# Oryza sativa 50S ribosomal protein L15, chloroplast, putative, expressed (Os03g0219900)

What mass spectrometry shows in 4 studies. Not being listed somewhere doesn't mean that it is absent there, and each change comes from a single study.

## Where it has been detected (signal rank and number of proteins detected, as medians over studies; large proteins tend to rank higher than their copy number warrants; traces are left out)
- seedling; rank 540 of 4200 (1 study)
- leaf; rank 1000 of 7800 (3 studies, 670 to 2800)

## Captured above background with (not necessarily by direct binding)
- pull-downs from native extracts of 2-week-old rice seedlings | pull-down from GPX1-overexpressing line vs wild type | 5.2-fold (n=3)